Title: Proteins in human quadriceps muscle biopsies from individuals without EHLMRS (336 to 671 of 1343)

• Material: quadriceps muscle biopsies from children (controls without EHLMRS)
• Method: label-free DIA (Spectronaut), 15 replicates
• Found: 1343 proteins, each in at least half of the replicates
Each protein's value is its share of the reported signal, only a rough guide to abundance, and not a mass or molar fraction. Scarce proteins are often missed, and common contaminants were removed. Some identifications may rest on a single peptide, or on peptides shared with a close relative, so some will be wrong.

ADSS1 (Adenylosuccinate synthetase isozyme 1) [Q8N142]: 110 ppm; PRDX5 (Peroxiredoxin-5, mitochondrial) [P30044]: 110 ppm; NDUFB3 (NADH dehydrogenase [ubiquinone] 1 beta subcomplex subunit 3) [O43676]: 110 ppm; SERPINA3 (Alpha-1-antichymotrypsin) [P01011]: 110 ppm; TTR (Transthyretin) [P02766]: 110 ppm; RTN4 (Reticulon-4) [Q9NQC3]: 110 ppm; OBSCN (Obscurin) [Q5VST9]: 110 ppm; ACTN4 (Alpha-actinin-4) [O43707]: 110 ppm; NDUFS1 (NADH-ubiquinone oxidoreductase 75 kDa subunit, mitochondrial) [P28331]: 110 ppm; CUL3 (Cullin-3) [Q13618]: 100 ppm; TUBB2A (Tubulin beta-2A chain) [Q13885]: 100 ppm; CSRP3 (Cysteine and glycine-rich protein 3) [P50461]: 100 ppm; SAMM50 (Sorting and assembly machinery component 50 homolog) [Q9Y512]: 100 ppm; NDUFB11 (NADH dehydrogenase [ubiquinone] 1 beta subcomplex subunit 11, mitochondrial) [Q9NX14]: 100 ppm; ALDH4A1 (Delta-1-pyrroline-5-carboxylate dehydrogenase, mitochondrial) [P30038]: 100 ppm; NDUFS8 (NADH dehydrogenase [ubiquinone] iron-sulfur protein 8, mitochondrial) [O00217]: 100 ppm; CRAT (Carnitine O-acetyltransferase) [P43155]: 100 ppm; HIBADH (3-hydroxyisobutyrate dehydrogenase, mitochondrial) [P31937]: 100 ppm; ACP1 (Low molecular weight phosphotyrosine protein phosphatase) [P24666]: 100 ppm; TMEM38A (Trimeric intracellular cation channel type A) [Q9H6F2]: 99 ppm; RAN (GTP-binding nuclear protein Ran) [P62826]: 99 ppm; NDUFA13 (NADH dehydrogenase [ubiquinone] 1 alpha subcomplex subunit 13) [Q9P0J0]: 98 ppm; ACAA2 (3-ketoacyl-CoA thiolase, mitochondrial) [P42765]: 98 ppm; POTEI (POTE ankyrin domain family member I) [P0CG38]: 98 ppm; ADH5 (Alcohol dehydrogenase class-3) [P11766]: 97 ppm; PGP (Glycerol-3-phosphate phosphatase) [A6NDG6]: 97 ppm; HSP90AA1 (Heat shock protein HSP 90-alpha) [P07900]: 96 ppm.
SOD1 (Superoxide dismutase [Cu-Zn]) [P00441]: 95 ppm; ST13 (Hsc70-interacting protein) [P50502]: 95 ppm; ORM2 (Alpha-1-acid glycoprotein 2) [P19652]: 95 ppm; NUTF2 (Nuclear transport factor 2) [P61970]: 94 ppm; IMMT (MICOS complex subunit MIC60) [Q16891]: 93 ppm; ETFA (Electron transfer flavoprotein subunit alpha, mitochondrial) [P13804]: 93 ppm; EHD2 (EH domain-containing protein 2) [Q9NZN4]: 92 ppm; EIF4A1 (Eukaryotic initiation factor 4A-I) [P60842]: 92 ppm; GLRX (Glutaredoxin-1) [P35754]: 92 ppm; CISD1 (CDGSH iron-sulfur domain-containing protein 1) [Q9NZ45]: 92 ppm; MYBPC2 (Myosin-binding protein C, fast-type) [Q14324]: 92 ppm; NDUFB8 (NADH dehydrogenase [ubiquinone] 1 beta subcomplex subunit 8, mitochondrial) [O95169]: 91 ppm; SMPX (Small muscular protein) [Q9UHP9]: 90 ppm; ANKRD2 (Ankyrin repeat domain-containing protein 2) [Q9GZV1]: 89 ppm; DCXR (L-xylulose reductase) [Q7Z4W1]: 89 ppm; VAPA (Vesicle-associated membrane protein-associated protein A) [Q9P0L0]: 89 ppm; S100A4 (Protein S100-A4) [P26447]: 89 ppm; HSPB3 (Heat shock protein beta-3) [Q12988]: 88 ppm; AHSG (Alpha-2-HS-glycoprotein) [P02765]: 88 ppm; MAOB (Amine oxidase [flavin-containing] B) [P27338]: 88 ppm; NDUFB9 (NADH dehydrogenase [ubiquinone] 1 beta subcomplex subunit 9) [Q9Y6M9]: 87 ppm; NDUFA2 (NADH dehydrogenase [ubiquinone] 1 alpha subcomplex subunit 2) [O43678]: 87 ppm; PCBD2 (Pterin-4-alpha-carbinolamine dehydratase 2) [Q9H0N5]: 87 ppm; NDUFS2 (NADH dehydrogenase [ubiquinone] iron-sulfur protein 2, mitochondrial) [O75306]: 87 ppm; AHNAK (Neuroblast differentiation-associated protein AHNAK) [Q09666]: 86 ppm; GATD3 (Glutamine amidotransferase-like class 1 domain-containing protein 3, mitochondrial) [P0DPI2]: 86 ppm; ATP1B1 (Sodium/potassium-transporting ATPase subunit beta-1) [P05026]: 85 ppm.
PDLIM1 (PDZ and LIM domain protein 1) [O00151]: 85 ppm; PRKAR1A (cAMP-dependent protein kinase type I-alpha regulatory subunit) [P10644]: 85 ppm; IFIT2 (Interferon-induced protein with tetratricopeptide repeats 2) [P09913]: 84 ppm; PSMB6 (Proteasome subunit beta type-6) [P28072]: 83 ppm; DPT (Dermatopontin) [Q07507]: 83 ppm; AHCY (Adenosylhomocysteinase) [P23526]: 83 ppm; COL4A2 (Collagen alpha-2(IV) chain) [P08572]: 83 ppm; AOC3 (Amine oxidase [copper-containing] 3) [Q16853]: 82 ppm; ADSL (Adenylosuccinate lyase) [P30566]: 81 ppm; ATP1A2 (Sodium/potassium-transporting ATPase subunit alpha-2) [P50993]: 81 ppm; FITM1 (Fat storage-inducing transmembrane protein 1) [A5D6W6]: 81 ppm; HSPB2 (Heat shock protein beta-2) [Q16082]: 81 ppm; CORO6 (Coronin-6) [Q6QEF8]: 81 ppm; CHCHD3 (MICOS complex subunit MIC19) [Q9NX63]: 80 ppm; NDUFA11 (NADH dehydrogenase [ubiquinone] 1 alpha subcomplex subunit 11) [Q86Y39]: 80 ppm; ECI1 (Enoyl-CoA delta isomerase 1, mitochondrial) [P42126]: 80 ppm; CAPN1 (Calpain-1 catalytic subunit) [P07384]: 80 ppm; HSPG2 (Basement membrane-specific heparan sulfate proteoglycan core protein) [P98160]: 80 ppm; PFN2 (Profilin-2) [P35080]: 79 ppm; NDUFS3 (NADH dehydrogenase [ubiquinone] iron-sulfur protein 3, mitochondrial) [O75489]: 79 ppm; COQ9 (Ubiquinone biosynthesis protein COQ9, mitochondrial) [O75208]: 79 ppm; IGKV3D-11/IGKV3-11 (Immunoglobulin kappa variable 3D-11) [A0A0A0MRZ8]: 78 ppm; MFAP4 (Microfibril-associated glycoprotein 4) [P55083]: 78 ppm; LYPLA1 (Acyl-protein thioesterase 1) [O75608]: 78 ppm; NDUFS4 (NADH dehydrogenase [ubiquinone] iron-sulfur protein 4, mitochondrial) [O43181]: 77 ppm; CYB5R3 (NADH-cytochrome b5 reductase 3) [P00387]: 76 ppm; CAT (Catalase) [P04040]: 76 ppm.
ORM1 (Alpha-1-acid glycoprotein 1) [P02763]: 75 ppm; COQ10A (Coenzyme Q-binding protein COQ10 homolog A, mitochondrial) [Q96MF6]: 75 ppm; UBE2D3/UBE2D2 (Ubiquitin-conjugating enzyme E2 D3) [P61077]: 75 ppm; PCMT1 (Protein-L-isoaspartate(D-aspartate) O-methyltransferase) [P22061]: 74 ppm; NDUFA10 (NADH dehydrogenase [ubiquinone] 1 alpha subcomplex subunit 10, mitochondrial) [O95299]: 74 ppm; DUSP3 (Dual specificity protein phosphatase 3) [P51452]: 74 ppm; TXN (Thioredoxin) [P10599]: 73 ppm; RPL10A (Large ribosomal subunit protein uL1) [P62906]: 73 ppm; MYL12B/MYL12A (Myosin regulatory light chain 12B) [O14950]: 73 ppm; AMPD1 (AMP deaminase 1) [P23109]: 72 ppm; NDUFA6 (NADH dehydrogenase [ubiquinone] 1 alpha subcomplex subunit 6) [P56556]: 72 ppm; ARHGDIA (Rho GDP-dissociation inhibitor 1) [P52565]: 72 ppm; SRSF3 (Serine/arginine-rich splicing factor 3) [P84103]: 72 ppm; IGHV3-15 (Immunoglobulin heavy variable 3-15) [A0A0B4J1V0]: 71 ppm; RPL12 (Large ribosomal subunit protein uL11) [P30050]: 71 ppm; AK2 (Adenylate kinase 2, mitochondrial) [P54819]: 70 ppm; RPLP1 (Large ribosomal subunit protein P1) [P05386]: 70 ppm; ALDH1A1 (Aldehyde dehydrogenase 1A1) [P00352]: 70 ppm; CAVIN1 (Caveolae-associated protein 1) [Q6NZI2]: 70 ppm; MYLK2 (Myosin light chain kinase 2, skeletal/cardiac muscle) [Q9H1R3]: 70 ppm; COX5A (Cytochrome c oxidase subunit 5A, mitochondrial) [P20674]: 69 ppm; PSMA7 (Proteasome subunit alpha type-7) [O14818]: 69 ppm; FTH1 (Ferritin heavy chain) [P02794]: 69 ppm; SMYD1 (Histone-lysine N-methyltransferase SMYD1) [Q8NB12]: 69 ppm; NDUFV2 (NADH dehydrogenase [ubiquinone] flavoprotein 2, mitochondrial) [P19404]: 68 ppm; PSMA3 (Proteasome subunit alpha type-3) [P25788]: 68 ppm; GDI2 (Rab GDP dissociation inhibitor beta) [P50395]: 68 ppm.
CD36 (Platelet glycoprotein 4) [P16671]: 68 ppm; RPS6 (Small ribosomal subunit protein eS6) [P62753]: 68 ppm; RPSA (Small ribosomal subunit protein uS2) [P08865]: 68 ppm; NACA (Nascent polypeptide-associated complex subunit alpha, muscle-specific form) [E9PAV3]: 67 ppm; UBE2D1/UBE2D4 (Ubiquitin-conjugating enzyme E2 D1) [P51668]: 67 ppm; HNRNPA2B1 (Heterogeneous nuclear ribonucleoproteins A2/B1) [P22626]: 67 ppm; CUTA (Protein CutA) [O60888]: 67 ppm; RPS15A (Small ribosomal subunit protein uS8) [P62244]: 67 ppm; NDUFA12 (NADH dehydrogenase [ubiquinone] 1 alpha subcomplex subunit 12) [Q9UI09]: 66 ppm; SUCLG1 (Succinate--CoA ligase [ADP/GDP-forming] subunit alpha, mitochondrial) [P53597]: 66 ppm; VCL (Vinculin) [P18206]: 65 ppm; DPYSL3 (Dihydropyrimidinase-related protein 3) [Q14195]: 65 ppm; A1BG (Alpha-1B-glycoprotein) [P04217]: 65 ppm; PRKACB (cAMP-dependent protein kinase catalytic subunit beta) [P22694]: 65 ppm; POSTN (Periostin) [Q15063]: 65 ppm; IGLL5 (Immunoglobulin lambda-like polypeptide 5) [B9A064]: 64 ppm; IGHG4 (Immunoglobulin heavy constant gamma 4) [P01861]: 64 ppm; EEF1D (Elongation factor 1-delta) [P29692]: 64 ppm; HHATL (Protein-cysteine N-palmitoyltransferase HHAT-like protein) [Q9HCP6]: 64 ppm; DYSF (Dysferlin) [O75923]: 63 ppm; OLA1 (Obg-like ATPase 1) [Q9NTK5]: 63 ppm; S100A1 (Protein S100-A1) [P23297]: 63 ppm; CAV1 (Caveolin-1) [Q03135]: 63 ppm; COX6A2 (Cytochrome c oxidase subunit 6A2, mitochondrial) [Q02221]: 63 ppm; CTSD (Cathepsin D) [P07339]: 63 ppm; NONO (Non-POU domain-containing octamer-binding protein) [Q15233]: 63 ppm; YWHAE (14-3-3 protein epsilon) [P62258]: 63 ppm.
RPS10 (Small ribosomal subunit protein eS10) [P46783]: 63 ppm; MT-CO1 (Cytochrome c oxidase subunit 1) [P00395]: 62 ppm; ANXA7 (Annexin A7) [P20073]: 62 ppm; CALU (Calumenin) [O43852]: 62 ppm; COL15A1 (Collagen alpha-1(XV) chain) [P39059]: 62 ppm; MIF (Macrophage migration inhibitory factor) [P14174]: 62 ppm; TPSB2/TPSAB1 (Tryptase beta-2) [P20231]: 62 ppm; SYNPO (Synaptopodin) [Q8N3V7]: 61 ppm; PDHX (Pyruvate dehydrogenase protein X component, mitochondrial) [O00330]: 60 ppm; RPL27 (Large ribosomal subunit protein eL27) [P61353]: 60 ppm; ACADS (Short-chain specific acyl-CoA dehydrogenase, mitochondrial) [P16219]: 60 ppm; DBI (Acyl-CoA-binding protein) [P07108]: 60 ppm; S100A6 (Protein S100-A6) [P06703]: 60 ppm; SCCPDH (Saccharopine dehydrogenase-like oxidoreductase) [Q8NBX0]: 60 ppm; RPL22 (Large ribosomal subunit protein eL22) [P35268]: 60 ppm; RAD23A (UV excision repair protein RAD23 homolog A) [P54725]: 60 ppm; PHB1 (Prohibitin 1) [P35232]: 59 ppm; MYL9 (Myosin regulatory light polypeptide 9) [P24844]: 59 ppm; NDUFS5 (NADH dehydrogenase [ubiquinone] iron-sulfur protein 5) [O43920]: 59 ppm; SLC25A20 (Mitochondrial carnitine/acylcarnitine carrier protein) [O43772]: 59 ppm; YBX3 (Y-box-binding protein 3) [P16989]: 59 ppm; HSPD1 (60 kDa heat shock protein, mitochondrial) [P10809]: 59 ppm; CAMK2A (Calcium/calmodulin-dependent protein kinase type II subunit alpha) [Q9UQM7]: 59 ppm; TALDO1 (Transaldolase) [P37837]: 59 ppm; IDH3A (Isocitrate dehydrogenase [NAD] subunit alpha, mitochondrial) [P50213]: 59 ppm; RPL27A (Large ribosomal subunit protein uL15) [P46776]: 58 ppm; VTN (Vitronectin) [P04004]: 58 ppm.
GPT (Alanine aminotransferase 1) [P24298]: 58 ppm; GSTM3 (Glutathione S-transferase Mu 3) [P21266]: 58 ppm; HK1 (Hexokinase-1) [P19367]: 58 ppm; PSME3 (Proteasome activator complex subunit 3) [P61289]: 58 ppm; CPT1B (Carnitine O-palmitoyltransferase 1, muscle isoform) [Q92523]: 58 ppm; S100A10 (Protein S100-A10) [P60903]: 58 ppm; VCP (Transitional endoplasmic reticulum ATPase) [P55072]: 57 ppm; PREP (Prolyl endopeptidase) [P48147]: 57 ppm; ALDH2 (Aldehyde dehydrogenase, mitochondrial) [P05091]: 57 ppm; RPL26 (Large ribosomal subunit protein uL24) [P61254]: 56 ppm; CD59 (CD59 glycoprotein) [P13987]: 56 ppm; RPS3 (Small ribosomal subunit protein uS3) [P23396]: 56 ppm; EIF4A2 (Eukaryotic initiation factor 4A-II) [Q14240]: 56 ppm; SYPL1 (Synaptophysin-like protein 1) [Q16563]: 56 ppm; EPHX1 (Epoxide hydrolase 1) [P07099]: 56 ppm; P4HB (Protein disulfide-isomerase) [P07237]: 56 ppm; LAMA2 (Laminin subunit alpha-2) [P24043]: 56 ppm; SYNPO2L (Synaptopodin 2-like protein) [Q9H987]: 56 ppm; SLC2A1 (Solute carrier family 2, facilitated glucose transporter member 1) [P11166]: 55 ppm; RPS25 (Small ribosomal subunit protein eS25) [P62851]: 55 ppm; SAR1B (Small COPII coat GTPase SAR1B) [Q9Y6B6]: 55 ppm; RPS9 (Small ribosomal subunit protein uS4) [P46781]: 55 ppm; RPL13 (Large ribosomal subunit protein eL13) [P26373]: 55 ppm; CP (Ceruloplasmin) [P00450]: 54 ppm; ANXA11 (Annexin A11) [P50995]: 54 ppm; RPS13 (Small ribosomal subunit protein uS15) [P62277]: 54 ppm; PRKAR2A (cAMP-dependent protein kinase type II-alpha regulatory subunit) [P13861]: 54 ppm.
ACOT13 (Acyl-coenzyme A thioesterase 13) [Q9NPJ3]: 54 ppm; SERPINC1 (Antithrombin-III) [P01008]: 54 ppm; UBE2L3 (Ubiquitin-conjugating enzyme E2 L3) [P68036]: 53 ppm; MT-ND1 (NADH-ubiquinone oxidoreductase chain 1) [P03886]: 53 ppm; APOD (Apolipoprotein D) [P05090]: 53 ppm; BANF1 (Barrier-to-autointegration factor) [O75531]: 53 ppm; CAVIN4 (Caveolae-associated protein 4) [Q5BKX8]: 53 ppm; CAPNS1 (Calpain small subunit 1) [P04632]: 52 ppm; GHITM (Growth hormone-inducible transmembrane protein) [Q9H3K2]: 52 ppm; H2AC11/H2AC7/H2AC20/… (Histone H2A type 1) [P0C0S8]: 52 ppm; YWHAZ (14-3-3 protein zeta/delta) [P63104]: 52 ppm; SMTNL1 (Smoothelin-like protein 1) [A8MU46]: 51 ppm; BGN (Biglycan) [P21810]: 51 ppm; STXBP2 (Syntaxin-binding protein 2) [Q15833]: 51 ppm; EIF5A (Eukaryotic translation initiation factor 5A-1) [P63241]: 51 ppm; RPS20 (Small ribosomal subunit protein uS10) [P60866]: 50 ppm; PACSIN3 (Protein kinase C and casein kinase substrate in neurons protein 3) [Q9UKS6]: 50 ppm; USP14 (Ubiquitin carboxyl-terminal hydrolase 14) [P54578]: 50 ppm; ACTN1 (Alpha-actinin-1) [P12814]: 50 ppm; STBD1 (Starch-binding domain-containing protein 1) [O95210]: 50 ppm; TGFBI (Transforming growth factor-beta-induced protein ig-h3) [Q15582]: 50 ppm; PHKA1 (Phosphorylase b kinase regulatory subunit alpha, skeletal muscle isoform) [P46020]: 50 ppm; HEBP2 (Heme-binding protein 2) [Q9Y5Z4]: 49 ppm; PRKACA (cAMP-dependent protein kinase catalytic subunit alpha) [P17612]: 49 ppm; RACK1 (Small ribosomal subunit protein RACK1) [P63244]: 48 ppm; RPL6 (Large ribosomal subunit protein eL6) [Q02878]: 48 ppm; NDUFC2 (NADH dehydrogenase [ubiquinone] 1 subunit C2) [O95298]: 48 ppm.
CAMK2B (Calcium/calmodulin-dependent protein kinase type II subunit beta) [Q13554]: 48 ppm; ADH1B (All-trans-retinol dehydrogenase [NAD(+)] ADH1B) [P00325]: 48 ppm; RAD23B (UV excision repair protein RAD23 homolog B) [P54727]: 48 ppm; PGRMC2 (Membrane-associated progesterone receptor component 2) [O15173]: 48 ppm; ALDH5A1 (Succinate-semialdehyde dehydrogenase, mitochondrial) [P51649]: 48 ppm; HSPA5 (Endoplasmic reticulum chaperone BiP) [P11021]: 47 ppm; ADPRHL1 (Inactive ADP-ribosyltransferase ARH2) [Q8NDY3]: 47 ppm; CACNA2D1 (Voltage-dependent calcium channel subunit alpha-2/delta-1) [P54289]: 47 ppm; RAB5A (Ras-related protein Rab-5A) [P20339]: 47 ppm; EEF1B2 (Elongation factor 1-beta) [P24534]: 47 ppm; RPL5 (Large ribosomal subunit protein uL18) [P46777]: 47 ppm; SERPING1 (Plasma protease C1 inhibitor) [P05155]: 46 ppm; TATDN2 (3'-5' RNA nuclease TATDN2) [Q93075]: 46 ppm; RPL13A (Large ribosomal subunit protein uL13) [P40429]: 46 ppm; DHRS7 (Dehydrogenase/reductase SDR family member 7) [Q9Y394]: 46 ppm; AKR1C1 (Aldo-keto reductase family 1 member C1) [Q04828]: 46 ppm; YWHAQ (14-3-3 protein theta) [P27348]: 45 ppm; PSMC5 (26S proteasome regulatory subunit 8) [P62195]: 45 ppm; RPS18 (Small ribosomal subunit protein uS13) [P62269]: 45 ppm; KNG1 (Kininogen-1) [P01042]: 45 ppm; RPS2 (Small ribosomal subunit protein uS5) [P15880]: 45 ppm; AIFM1 (Apoptosis-inducing factor 1, mitochondrial) [O95831]: 45 ppm; FAM162A (Protein FAM162A) [Q96A26]: 45 ppm; RPL34 (Large ribosomal subunit protein eL34) [P49207]: 44 ppm; RPS3A (Small ribosomal subunit protein eS1) [P61247]: 44 ppm; EPM2A (Laforin) [O95278]: 44 ppm; CBR1 (Carbonyl reductase [NADPH] 1) [P16152]: 44 ppm.
CANX (Calnexin) [P27824]: 44 ppm; APOA4 (Apolipoprotein A-IV) [P06727]: 44 ppm; MT-ND4 (NADH-ubiquinone oxidoreductase chain 4) [P03905]: 43 ppm; JSRP1 (Junctional sarcoplasmic reticulum protein 1) [Q96MG2]: 43 ppm; APCS (Serum amyloid P-component) [P02743]: 43 ppm; UBA1 (Ubiquitin-like modifier-activating enzyme 1) [P22314]: 43 ppm; SNTA1 (Alpha-1-syntrophin) [Q13424]: 43 ppm; RPL7 (Large ribosomal subunit protein uL30) [P18124]: 42 ppm; CHCHD2P9/CHCHD2 (Putative coiled-coil-helix-coiled-coil-helix domain-containing protein CHCHD2P9, mitochondrial) [Q5T1J5]: 42 ppm; NDUFB6 (NADH dehydrogenase [ubiquinone] 1 beta subcomplex subunit 6) [O95139]: 42 ppm; PCBD1 (Pterin-4-alpha-carbinolamine dehydratase) [P61457]: 42 ppm; APEH (Acylamino-acid-releasing enzyme) [P13798]: 42 ppm; IDI2 (Isopentenyl-diphosphate delta-isomerase 2) [Q9BXS1]: 42 ppm; RAB2A (Ras-related protein Rab-2A) [P61019]: 42 ppm; RPS16 (Small ribosomal subunit protein uS9) [P62249]: 42 ppm; COX7A2 (Cytochrome c oxidase subunit 7A2, mitochondrial) [P14406]: 41 ppm; FOXJ1 (Forkhead box protein J1) [Q92949]: 41 ppm; RPS26 (Small ribosomal subunit protein eS26) [P62854]: 41 ppm; ALAD (Delta-aminolevulinic acid dehydratase) [P13716]: 41 ppm; PPP2CB/PPP2CA (Serine/threonine-protein phosphatase 2A catalytic subunit beta isoform) [P62714]: 41 ppm; LANCL1 (Glutathione S-transferase LANCL1) [O43813]: 41 ppm; XIRP2 (Xin actin-binding repeat-containing protein 2) [A4UGR9]: 41 ppm; PCBP1 (Poly(rC)-binding protein 1) [Q15365]: 41 ppm; PPP1CB (Serine/threonine-protein phosphatase PP1-beta catalytic subunit) [P62140]: 40 ppm; DDT (D-dopachrome decarboxylase) [P30046]: 40 ppm; PHPT1 (14 kDa phosphohistidine phosphatase) [Q9NRX4]: 40 ppm; IDH1 (Isocitrate dehydrogenase [NADP] cytoplasmic) [O75874]: 40 ppm.
MICOS13 (MICOS complex subunit MIC13) [Q5XKP0]: 40 ppm; HNRNPK (Heterogeneous nuclear ribonucleoprotein K) [P61978]: 40 ppm; RPS28 (Small ribosomal subunit protein eS28) [P62857]: 40 ppm; PHKG1 (Phosphorylase b kinase gamma catalytic chain, skeletal muscle/heart isoform) [Q16816]: 40 ppm; PSMD14 (26S proteasome non-ATPase regulatory subunit 14) [O00487]: 39 ppm; MRTO4 (mRNA turnover protein 4 homolog) [Q9UKD2]: 39 ppm; NAXD (ATP-dependent (S)-NAD(P)H-hydrate dehydratase) [Q8IW45]: 39 ppm; BDH1 (D-beta-hydroxybutyrate dehydrogenase, mitochondrial) [Q02338]: 39 ppm; RIDA (2-iminobutanoate/2-iminopropanoate deaminase) [P52758]: 39 ppm; CDC42 (Cell division control protein 42 homolog) [P60953]: 39 ppm; LAMB2 (Laminin subunit beta-2) [P55268]: 39 ppm; PSMB1 (Proteasome subunit beta type-1) [P20618]: 39 ppm; PSME1 (Proteasome activator complex subunit 1) [Q06323]: 39 ppm; PLIN4 (Perilipin-4) [Q96Q06]: 39 ppm; HNRNPDL (Heterogeneous nuclear ribonucleoprotein D-like) [O14979]: 38 ppm; LASP1 (LIM and SH3 domain protein 1) [Q14847]: 38 ppm; DMD (Dystrophin) [P11532]: 38 ppm; H2AZ1/H2AZ2 (Histone H2A.Z) [P0C0S5]: 38 ppm; USP5 (Ubiquitin carboxyl-terminal hydrolase 5) [P45974]: 38 ppm; RAB10 (Ras-related protein Rab-10) [P61026]: 38 ppm; SNX3 (Sorting nexin-3) [O60493]: 38 ppm; MYH9 (Myosin-9) [P35579]: 38 ppm; LAMC1 (Laminin subunit gamma-1) [P11047]: 38 ppm; TUBB3 (Tubulin beta-3 chain) [Q13509]: 38 ppm; BSG (Basigin) [P35613]: 37 ppm; DGLUCY (D-glutamate cyclase, mitochondrial) [Q7Z3D6]: 37 ppm; C1QBP (Complement component 1 Q subcomponent-binding protein, mitochondrial) [Q07021]: 37 ppm.
IGHV3-74 (Immunoglobulin heavy variable 3-74) [A0A0B4J1X5]: 37 ppm; RPL8 (Large ribosomal subunit protein uL2) [P62917]: 37 ppm; IARS2 (Isoleucine--tRNA ligase, mitochondrial) [Q9NSE4]: 37 ppm; PSMC1 (26S proteasome regulatory subunit 4) [P62191]: 37 ppm; SBDS (Ribosome maturation protein SBDS) [Q9Y3A5]: 37 ppm; MYH11 (Myosin-11) [P35749]: 36 ppm; MTHFD1 (C-1-tetrahydrofolate synthase, cytoplasmic) [P11586]: 36 ppm; EEF1G (Elongation factor 1-gamma) [P26641]: 36 ppm; PTGR2 (Prostaglandin reductase 2) [Q8N8N7]: 36 ppm; ERLIN2 (Erlin-2) [O94905]: 36 ppm; CCT8 (T-complex protein 1 subunit theta) [P50990]: 36 ppm; PPIF (Peptidyl-prolyl cis-trans isomerase F, mitochondrial) [P30405]: 36 ppm; CPA3 (Mast cell carboxypeptidase A) [P15088]: 36 ppm; PCYOX1 (Prenylcysteine oxidase 1) [Q9UHG3]: 36 ppm; FIS1 (Mitochondrial fission 1 protein) [Q9Y3D6]: 36 ppm; RAB11B (Ras-related protein Rab-11B) [Q15907]: 36 ppm; RPL23A (Large ribosomal subunit protein uL23) [P62750]: 36 ppm; SGCG (Gamma-sarcoglycan) [Q13326]: 36 ppm; RPS14 (Small ribosomal subunit protein uS11) [P62263]: 36 ppm; RPLP2 (Large ribosomal subunit protein P2) [P05387]: 35 ppm; IDH3G (Isocitrate dehydrogenase [NAD] subunit gamma, mitochondrial) [P51553]: 35 ppm; MT-ND6 (NADH-ubiquinone oxidoreductase chain 6) [P03923]: 35 ppm; RPL31 (Large ribosomal subunit protein eL31) [P62899]: 35 ppm; CCT7 (T-complex protein 1 subunit eta) [Q99832]: 35 ppm; ARF5 (ADP-ribosylation factor 5) [P84085]: 35 ppm; CACNB1 (Voltage-dependent L-type calcium channel subunit beta-1) [Q02641]: 35 ppm; SGCA (Alpha-sarcoglycan) [Q16586]: 35 ppm.
NDUFB5 (NADH dehydrogenase [ubiquinone] 1 beta subcomplex subunit 5, mitochondrial) [O43674]: 34 ppm; STOM (Stomatin) [P27105]: 34 ppm; MYL6 (Myosin light polypeptide 6) [P60660]: 34 ppm; RPS4X (Small ribosomal subunit protein eS4, X isoform) [P62701]: 34 ppm; CCT6B (T-complex protein 1 subunit zeta-2) [Q92526]: 34 ppm; AFG3L2 (Mitochondrial inner membrane m-AAA protease component AFG3L2) [Q9Y4W6]: 34 ppm; XIRP1 (Xin actin-binding repeat-containing protein 1) [Q702N8]: 34 ppm; GNB1/GNB2 (Guanine nucleotide-binding protein G(I)/G(S)/G(T) subunit beta-1) [P62873]: 34 ppm; RPL29 (Large ribosomal subunit protein eL29) [P47914]: 34 ppm; SNTB2 (Beta-2-syntrophin) [Q13425]: 34 ppm; RPL18 (Large ribosomal subunit protein eL18) [Q07020]: 34 ppm; NPM1 (Nucleophosmin) [P06748]: 34 ppm.